**Testis-specific serine kinase substrate (Tsks) in Rattus norvegicus [P60531]**

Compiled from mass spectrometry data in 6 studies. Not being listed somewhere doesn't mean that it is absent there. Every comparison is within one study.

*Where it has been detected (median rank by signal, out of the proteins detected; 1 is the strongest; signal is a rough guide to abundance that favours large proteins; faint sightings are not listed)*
* spermatids; #120 of 4200 (1 study)
* spermatocytes; #160 of 4300 (1 study)
* testis; #650 of 3000 (4 studies, 320 to 890)
* Sertoli cells; #1900 of 4400 (1 study)

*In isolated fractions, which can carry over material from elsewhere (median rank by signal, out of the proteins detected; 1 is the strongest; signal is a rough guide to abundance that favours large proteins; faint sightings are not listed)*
* spermatids, manchette; #130 of 1700 (1 study)

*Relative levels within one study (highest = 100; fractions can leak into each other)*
* testis 100, brain 40
* testis 100

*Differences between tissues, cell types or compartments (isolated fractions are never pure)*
* testis vs liver, both fresh frozen, in Rattus norvegicus: quantified only in testis frozen (n=4)
* testis vs kidney, in Rattus norvegicus: quantified only in testis (n=4)